Hex2Cer 36:1;O2

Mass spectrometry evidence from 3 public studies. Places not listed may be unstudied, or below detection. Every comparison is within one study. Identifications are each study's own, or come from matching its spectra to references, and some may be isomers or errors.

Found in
MIA PaCa-2 cells (Homo sapiens): 1 study
frontal cortex (Homo sapiens): 1 study
RCC4 cells (Homo sapiens): 1 study

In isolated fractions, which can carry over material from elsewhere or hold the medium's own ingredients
frontal cortex, extracellular vesicles (Homo sapiens): 1 study